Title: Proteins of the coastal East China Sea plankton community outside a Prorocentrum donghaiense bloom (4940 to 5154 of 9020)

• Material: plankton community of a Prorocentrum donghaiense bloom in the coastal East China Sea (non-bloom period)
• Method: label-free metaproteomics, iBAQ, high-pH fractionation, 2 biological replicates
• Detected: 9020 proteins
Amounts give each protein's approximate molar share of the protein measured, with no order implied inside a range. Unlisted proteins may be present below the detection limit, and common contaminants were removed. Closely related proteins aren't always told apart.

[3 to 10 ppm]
id,protein,organism
CL105.Contig8_All,1-251 66 818 hypothetical protein AALP_AA5G220900,Arabis alpina
CL11245.Contig7_All,1-257 38 808 hypothetical protein EMIHUDRAFT_436903,Emiliania huxleyi
CL1133.Contig1_All,1-2080 39 6278 acetyl-coa carboxylase,Thalassiosira pseudonana
CL11584.Contig1_All,1-73 2 220 hypothetical protein GUITHDRAFT_110657,Guillardia theta
CL11601.Contig1_All,1-278 369 1202 predicted protein,Hordeum vulgare
CL11821.Contig2_All,1-368 31 1134 chloroplast soluble peridinin-chlorophyll a-binding protein precursor,Symbiodinium sp. clade B isolate PurPflex
CL11936.Contig2_All,1-130 61 450 unknown protein,Heterocapsa triquetra
CL12282.Contig2_All,1-291 36 908 predicted protein,Thalassiosira pseudonana
CL14005.Contig1_All,1-646 100 2037 hypothetical protein SELMODRAFT_411870,Selaginella moellendorffii
CL1438.Contig5_All,"1-343 210 1238 chloroplast fructose-1,6-bisphosphatase",Lingulodinium polyedrum
CL15836.Contig2_All,"1-369 7 1113 light-harvesting protein, partial",Symbiodinium sp. C3
CL1639.Contig17_All,1-391 87 1259 hypothetical protein GUITHDRAFT_159541,Guillardia theta
CL16463.Contig2_All,1-375 178 1302 glutamate 5-kinase isoform 2,Galdieria sulphuraria
CL17262.Contig2_All,,
CL17821.Contig2_All,1-162 2 487 unnamed protein product,Blastocystis hominis
CL17821.Contig4_All,"1-511 142 1674 RME1A, RME-1/EHD family protein",Emiliania huxleyi
CL18184.Contig1_All,1-162 135 620 hypothetical protein EMIHUDRAFT_111354,Emiliania huxleyi
CL19582.Contig2_All,1-546 90 1727 unnamed protein product,Albugo candida
CL19688.Contig3_All,,
CL19967.Contig2_All,1-198 506 1099 unnamed protein product,Chondrus crispus
CL2033.Contig7_All,1-331 165 1157 mitochondrial ubiquinol cytochrome c reductase reiske Fe-S,Karlodinium veneficum
CL21232.Contig1_All,1-285 59 913 pre-mrna-splicing factor isy1,Nannochloropsis gaditana
CL22199.Contig1_All,1-233 2 700 peridinin chl a binding protein,Alexandrium tamarense
CL22616.Contig3_All,1-468 115 1518 predicted protein,Thalassiosira pseudonana
CL23959.Contig3_All,1-257 186 956 predicted protein,Micromonas sp. RCC299
CL23995.Contig2_All,"1-448 1 1344 zeaxanthin epoxidase, chloroplast precursor",Ectocarpus siliculosus
CL24657.Contig3_All,1-753 605 2863 hypothetical protein NGA_0047702,Nannochloropsis gaditana
CL24765.Contig6_All,1-330 2 991 predicted protein,Thalassiosira pseudonana
CL25185.Contig1_All,"1-1103 1503 4811 Helicase, C-terminal, partial",Ostreococcus tauri
CL27729.Contig1_All,1-551 175 1827 glutamine amidotransferase/cyclase,Coccomyxa subellipsoidea
CL28292.Contig3_All,1-293 85 963 conserved unknown protein,Ectocarpus siliculosus
CL28744.Contig1_All,,
CL30724.Contig4_All,1-637 38 1948 hypothetical protein F444_12729,Phytophthora parasitica
CL30802.Contig2_All,1-215 3 647 light-harvesting complex protein LHCC4,Rhodomonas sp. CCMP768
CL31410.Contig2_All,1-494 115 1596 conserved unknown protein,Ectocarpus siliculosus
CL3267.Contig1_All,,
CL32807.Contig1_All,1-303 64 972 predicted protein,Phaeodactylum tricornutum
CL32808.Contig2_All,,
CL33379.Contig2_All,1-175 186 710 polyadenylate-binding family protein,Populus trichocarpa
CL33390.Contig1_All,1-343 31 1059 hypothetical protein THAOC_08295,Thalassiosira oceanica
CL35241.Contig2_All,1-574 70 1791 ATP-dependent protease La,Phytophthora parasitica
CL35755.Contig2_All,1-420 63 1322 glutamate-5-semialdehyde dehydrogenase,Chondrus crispus
CL36264.Contig2_All,1-174 143 664 hypothetical protein GUITHDRAFT_81385,Guillardia theta
CL3649.Contig11_All,1-591 3 1775 hypothetical protein AURANDRAFT_19426,Aureococcus anophagefferens
CL38021.Contig3_All,1-618 171 2024 hypothetical protein SELMODRAFT_132834,Selaginella moellendorffii
CL38167.Contig1_All,1-254 2 763 hypothetical protein EMIHUDRAFT_248748,Emiliania huxleyi
CL39106.Contig2_All,1-129 74 460 hypothetical protein THAOC_03656,Thalassiosira oceanica
CL40541.Contig1_All,1-190 30 599 hypothetical protein THAOC_20855,Thalassiosira oceanica
CL41224.Contig2_All,1-182 79 624 unknown protein,Heterocapsa triquetra
CL42049.Contig2_All,1-590 5 1774 PREDICTED: putative leucine-rich repeat-containing protein DDB_G0290503-like,Setaria italica
CL43259.Contig1_All,1-444 90 1421 Thioredoxin domain protein,Nannochloropsis gaditana
CL44061.Contig2_All,1-985 121 3075 2-oxoglutarate dehydrogenase e1 component,Nannochloropsis gaditana
CL44485.Contig2_All,1-404 205 1416 predicted protein,Micromonas sp. RCC299
CL45972.Contig2_All,1-681 113 2155 predicted protein,Micromonas sp. RCC299
CL46644.Contig1_All,1-466 334 1731 hypothetical protein SELMODRAFT_425597,Selaginella moellendorffii
CL4668.Contig12_All,"1-166 263 760 mitochondrial cytochrome c1, partial",Karlodinium veneficum
CL47675.Contig3_All,1-177 97 627 hypothetical protein GUITHDRAFT_152994,Guillardia theta
CL48119.Contig1_All,1-503 6 1514 hypothetical protein EMIHUDRAFT_457603,Emiliania huxleyi
CL48660.Contig2_All,GTP-binding protein YPTC4,Chlamydomonas reinhardtii
CL49762.Contig3_All,1-423 9 1277 hypothetical protein CHLNCDRAFT_27559,Chlorella variabilis
CL51733.Contig2_All,1-374 177 1298 conserved unknown protein,Ectocarpus siliculosus
CL53467.Contig1_All,1-609 73 1899 predicted protein,Ostreococcus lucimarinus
CL53740.Contig3_All,1-361 190 1272 predicted protein,Phaeodactylum tricornutum
CL54044.Contig1_All,1-265 72 866 hypothetical protein THAOC_02158,Thalassiosira oceanica
CL54407.Contig2_All,1-244 319 1050 predicted protein,Phaeodactylum tricornutum
CL5467.Contig1_All,1-249 122 868 hypothetical protein GUITHDRAFT_159659,Guillardia theta
CL55335.Contig3_All,1-297 143 1033 enoyl-reductase,Thalassiosira pseudonana
CL55521.Contig2_All,1-261 30 812 unknown,Pfiesteria piscicida
CL57396.Contig1_All,"1-572 1172 2887 PREDICTED: N-alpha-acetyltransferase 16, NatA auxiliary subunit",Pyrus x
CL58339.Contig2_All,1-70 59 268 hypothetical protein GUITHDRAFT_120258,Guillardia theta
CL58384.Contig1_All,1-260 41 820 hypothetical protein THAOC_16984,Thalassiosira oceanica
CL58499.Contig1_All,1-640 76 1995 DNA topoisomerase family protein,Populus trichocarpa
CL61286.Contig1_All,1-72 57 272 ER DnaJ-like protein 1,Chlamydomonas reinhardtii
CL6130.Contig3_All,1-258 91 864 40S ribosomal protein S2,Medicago truncatula
CL63755.Contig1_All,1-432 79 1374 hypothetical protein THAPSDRAFT_27892,Thalassiosira pseudonana
CL64139.Contig2_All,1-289 278 1144 predicted protein,Micromonas sp. RCC299
CL642.Contig3_All,1-449 87 1433 hypothetical protein GUITHDRAFT_157598,Guillardia theta
CL64814.Contig1_All,1-431 147 1439 hypothetical protein PPTG_00525,Phytophthora parasitica
CL651.Contig19_All,1-266 60 857 ribosomal protein S3a,Karlodinium veneficum
CL65670.Contig1_All,1-98 222 515 hypothetical protein EMIHUDRAFT_432030,Emiliania huxleyi
CL66144.Contig1_All,1-187 172 732 hypothetical protein GUITHDRAFT_175448,Guillardia theta
CL66706.Contig1_All,1-511 70 1602 heat shock protein 70,Vaucheria litorea
CL66809.Contig6_All,1-176 80 607 calrectulin,Heterocapsa triquetra
CL67023.Contig2_All,1-293 46 924 hypothetical protein CHLNCDRAFT_136920,Chlorella variabilis
CL67114.Contig3_All,1-650 80 2029 hypothetical protein JCGZ_26969,Jatropha curcas
CL67190.Contig8_All,1-381 1 1143 60S ribosomal protein L3,Saprolegnia parasitica
CL67362.Contig1_All,,
CL6809.Contig1_All,1-486 116 1573 unknown,Picea sitchensis
CL68107.Contig1_All,1-191 29 601 conserved unknown protein,Ectocarpus siliculosus
CL68597.Contig2_All,1-450 47 1396 unnamed protein product,Albugo candida
CL750.Contig2_All,1-314 80 1021 60S acidic ribosomal protein P0,Phytophthora infestans
CL759.Contig2_All,1-484 63 1514 hypothetical protein GUITHDRAFT_159167,Guillardia theta
CL7618.Contig12_All,1-1695 57 5141 hypothetical protein L915_08423,Phytophthora parasitica
CL7796.Contig2_All,"1-248 2 745 predicted protein, partial",Micromonas pusilla
CL8795.Contig1_All,1-167 317 817 hypothetical protein GUITHDRAFT_119740,Guillardia theta
CL9139.Contig2_All,1-487 145 1605 hypothetical protein AURANDRAFT_61393,Aureococcus anophagefferens
CL9387.Contig2_All,,
DEGP1,"1-208 85 708 Protease Do-like 1, chloroplastic",Arabidopsis thaliana
RPS19B,1-139 27 443 40S ribosomal protein S19-2,Arabidopsis thaliana
Unigene100333_All,1-232 82 777 hypothetical protein CHLNCDRAFT_32681,Chlorella variabilis
Unigene100671_All,1-171 104 616 stress-induced phosphoprotein STI1,Cyanidioschyzon merolae
Unigene102391_All,1-126 54 431 ribosomal protein S17,Karlodinium veneficum
Unigene11444_All,,
Unigene117755_All,1-188 70 633 nascent polypeptide-associated complex subunit alpha,Nannochloropsis gaditana
Unigene118003_All,1-609 348 2174 hypothetical protein CHLNCDRAFT_36900,Chlorella variabilis
Unigene120063_All,1-312 268 1203 hypothetical protein EMIHUDRAFT_99941,Emiliania huxleyi
Unigene121797_All,1-81 176 418 unknown,Pfiesteria piscicida
Unigene123243_All,"1-254 208 969 3-hydroxybutyryl-CoA dehydratase, putative",Ricinus communis
Unigene123447_All,"1-331 115 1107 hypothetical protein THAOC_03498, partial",Thalassiosira oceanica
Unigene136129_All,1-308 52 975 predicted protein,Physcomitrella patens
Unigene136713_All,1-177 1 531 UDP-glucose 6-dehydrogenase,Phaeodactylum tricornutum
Unigene137409_All,1-648 40 1983 protein heat shock protein Hsp70,Phaeodactylum tricornutum
Unigene138379_All,1-726 190 2367 hypothetical protein THAOC_11255,Thalassiosira oceanica
Unigene140243_All,1-501 54 1556 viral A-type inclusion protein,Ectocarpus siliculosus
Unigene140750_All,"1-266 264 1061 hypothetical protein AURANDRAFT_13380, partial",Aureococcus anophagefferens
Unigene148610_All,"1-154 12 473 Chain O, Localization Of The Small Subunit Ribosomal Proteins Into A 5.5 A Cryo-em Map Of Triticum Aestivum Translating 80s Ribosome",
Unigene155786_All,"1-222 38 703 photosystem I subunit II, chloroplast precursor",Micromonas pusilla
Unigene156169_All,"1-226 1 678 actin, partial",Polarella glacialis
Unigene158437_All,1-246 106 843 hypothetical protein GUITHDRAFT_152158,Guillardia theta
Unigene158615_All,1-309 128 1054 PREDICTED: uncharacterized protein LOC101295164,Fragaria vesca
Unigene159441_All,1-166 156 653 PREDICTED: ATP synthase subunit b&apos,Musa acuminata
Unigene159984_All,1-843 179 2707 oligosaccharyl transferase,Emiliania huxleyi
Unigene160496_All,,
Unigene160878_All,1-191 57 629 hypothetical protein,Karlodinium veneficum
Unigene165492_All,1-267 172 972 D-3-phosphoglycerate dehydrogenase,Ectocarpus siliculosus
Unigene168665_All,1-645 46 1980 luminal-binding protein 1,Saprolegnia diclina
Unigene17051_All,,
Unigene172690_All,1-258 70 843 gluconate 5-dehydrogenase,Emiliania huxleyi
Unigene174889_All,1-416 6 1253 hypothetical protein EMIHUDRAFT_459364,Emiliania huxleyi
Unigene176929_All,"1-262 56 841 light-harvesting protein, partial",Symbiodinium sp. C3
Unigene177954_All,1-220 126 785 cytoskeletal protein,Euglena gracilis
Unigene178270_All,1-399 103 1299 hypothetical protein AURANDRAFT_66936,Aureococcus anophagefferens
Unigene178340_All,"1-482 56 1501 DEAD-box RNA helicase, ATP-dependent",Volvox carteri
Unigene178453_All,1-125 226 600 predicted protein,Thalassiosira pseudonana
Unigene181310_All,1-229 93 779 ras-related protein rab28-like protein,Micromonas pusilla
Unigene181600_All,,
Unigene181616_All,1-343 72 1100 hypothetical protein EMIHUDRAFT_356882,Emiliania huxleyi
Unigene199096_All,1-298 43 936 predicted protein,Micromonas pusilla
Unigene207135_All,1-144 3 434 prohibitin protein Wph,Triticum aestivum
Unigene21011_All,1-444 128 1459 predicted protein,Physcomitrella patens
Unigene21864_All,1-378 139 1272 predicted protein,Chlamydomonas reinhardtii
Unigene22855_All,1-574 125 1846 PREDICTED: serine/threonine-protein phosphatase 2A 65 kDa regulatory subunit A beta isoform-like,Glycine max
Unigene2314_All,,Symbiodinium microadriaticum
Unigene23333_All,1-777 42 2372 hypothetical protein SELMODRAFT_95875,Selaginella moellendorffii
Unigene25436_All,1-602 34 1839 ribosomal RNA small subunit methyltransferase B,Phytophthora parasitica
Unigene279501_All,1-524 55 1626 predicted protein,Hordeum vulgare
Unigene28017_All,1-69 43 249 conserved hypothetical protein,Albugo laibachii
Unigene285920_All,1-390 2 1171 elongation factor 3,Nannochloropsis gaditana
Unigene2864_All,1-569 116 1822 hypothetical protein SDRG_03845,Saprolegnia diclina
Unigene291898_All,1-233 75 773 hypothetical protein SPRG_07998,Saprolegnia parasitica
Unigene29418_All,1-378 36 1169 hypothetical protein JCGZ_20769,Jatropha curcas
Unigene294429_All,1-260 97 876 hypothetical protein SPRG_06729,Saprolegnia parasitica
Unigene305828_All_1,,
Unigene30942_All,1-176 49 576 hypothetical protein SDRG_05857,Saprolegnia diclina
Unigene3345_All,1-267 369 1169 predicted protein,Thalassiosira pseudonana
Unigene34046_All,1-115 3 347 predicted protein,Physcomitrella patens
Unigene346211_All,1-115 1 345 cathepsin B-like cysteine protease,Guillardia theta
Unigene356140_All,1-347 10 1050 hypothetical protein SPRG_04464,Saprolegnia parasitica
Unigene356572_All,1-148 3 446 malate dehydrogenase,Symphyocladia latiuscula
Unigene3718_All,"1-354 173 1234 hypothetical protein THAOC_35477, partial",Thalassiosira oceanica
Unigene403410_All,1-139 142 558 F-ATPase family transporter: protons (mitochondrial),Ostreococcus lucimarinus
Unigene41525_All,"1-214 10 651 light-harvesting protein, partial",Symbiodinium sp. C3
Unigene420988_All,1-392 48 1223 60S ribosomal protein L3,Saprolegnia parasitica
Unigene42741_All,1-296 180 1067 hypothetical protein EMIHUDRAFT_455548,Emiliania huxleyi
Unigene43315_All,"1-812 1 2436 TIC110 protein, partial",Prorocentrum minimum
Unigene43474_All,1-265 117 911 leucine-rich repeat-containing protein,Nannochloropsis gaditana
Unigene43912_All,1-118 121 474 hypothetical protein,Pfiesteria piscicida
Unigene445660_All,1-914 21 2762 hypothetical protein H257_01781,Aphanomyces astaci
Unigene44689_All,1-204 134 745 hypothetical protein EMIHUDRAFT_98220,Emiliania huxleyi
Unigene452717_All,,
Unigene453932_All,1-216 45 692 hypothetical protein THAOC_08095,Thalassiosira oceanica
Unigene455397_All,1-158 14 487 eukaryotic translation initiation factor 5A-1/2,Zea mays
Unigene455728_All,1-248 150 893 hypothetical protein THAOC_34927,Thalassiosira oceanica
Unigene456847_All,1-173 47 565 hypothetical protein THAPSDRAFT_24769,Thalassiosira pseudonana
Unigene45787_All,1-371 109 1221 hypothetical protein MIMGU_mgv1a004079mg,Erythranthe guttata
Unigene46280_All,1-288 264 1127 hypothetical protein AURANDRAFT_19422,Aureococcus anophagefferens
Unigene467313_All,1-111 1 333 vacuolar ATPase beta subunit,Amphidinium carterae
Unigene4880_All,1-510 378 1907 hypothetical protein POPTR_0003s21330g,Populus trichocarpa
Unigene50762_All,1-399 31 1227 cytosolic class II aldolase,Phaeodactylum tricornutum
Unigene519942_All,1-187 1 561 ribosomal protein S3a,Amphidinium carterae
Unigene5410_All,1-157 144 614 calmodulin mutant SYNCAM9 (ISS),Ostreococcus tauri
Unigene542290_All,"1-388 1 1164 V-type ATPase, A subunit",Aphanomyces invadans
Unigene56451_All,1-423 134 1402 hypothetical protein H310_02204,Aphanomyces invadans
Unigene56548_All,1-398 56 1249 predicted protein,Ostreococcus lucimarinus
Unigene5828_All,1-390 193 1362 conserved unknown protein,Ectocarpus siliculosus
Unigene592_All,1-633 158 2056 predicted protein,Ostreococcus lucimarinus
Unigene593265_All,,
Unigene60280_All,1-368 89 1192 phosphatidylinositol-4-phosphate 5,Nannochloropsis gaditana
Unigene60425_All,1-995 776 3760 hypothetical protein GUITHDRAFT_166257,Guillardia theta
Unigene61940_All,1-243 143 871 myo-inositol monophosphatase 2,Coccomyxa subellipsoidea
Unigene65365_All,1-297 259 1149 unknown,Picea sitchensis
Unigene65532_All,1-155 198 662 hypothetical protein EMIHUDRAFT_215633,Emiliania huxleyi
Unigene68140_All,,
Unigene70761_All,1-186 87 644 ribosomal protein L18A,Karlodinium veneficum
Unigene71014_All,1-310 48 977 hypothetical protein L484_004386,Morus notabilis
Unigene71444_All,1-114 62 403 SmD1 protein,Amphidinium carterae
Unigene72026_All,1-328 118 1101 casein kinase-like protein,Thalassiosira pseudonana
Unigene72781_All,1-391 3 1175 PREDICTED: heat shock protein 90-2,Brassica rapa
Unigene73926_All,1-140 3 422 chloroplast Hsp70-1,Physcomitrella patens
Unigene75826_All,1-191 3 575 pcna-like protein,Thalassiosira pseudonana
Unigene78997_All,1-399 30 1226 probable fumerate reductase,Heterocapsa triquetra
Unigene79542_All,1-980 50 2989 predicted protein,Physcomitrella patens
Unigene79752_All,1-280 17 856 hypothetical protein EMIHUDRAFT_465529,Emiliania huxleyi
Unigene81314_All,"1-189 146 712 hypothetical protein EMIHUDRAFT_57144, partial",Emiliania huxleyi
Unigene81840_All,"1-501 236 1738 9-cis-epoxycarotenoid dioxygenase, neoxanthin cleavage enzyme-like protein",Galdieria sulphuraria
Unigene82335_All,1-357 169 1239 hypothetical protein EMIHUDRAFT_203982,Emiliania huxleyi
Unigene82934_All,1-188 30 593 chloroplast light harvesting complex protein,Heterocapsa triquetra
Unigene84333_All,1-355 202 1266 hypothetical protein EMIHUDRAFT_95144,Emiliania huxleyi
Unigene84391_All,1-221 156 818 hypothetical protein EMIHUDRAFT_256219,Emiliania huxleyi
Unigene84709_All,1-303 193 1101 hypothetical protein EMIHUDRAFT_439983,Emiliania huxleyi
Unigene87824_All,1-1320 18 3977 hypothetical protein F443_08474,Phytophthora parasitica
Unigene89217_All,,
Unigene89966_All,1-150 288 737 protein disulfide-isomerase domain,Aphanomyces astaci
Unigene97761_All,1-256 1 768 unknown,Symbiodinium sp. C3
Unigene97879_All,1-359 3 1079 DEAD box helicase,Ectocarpus siliculosus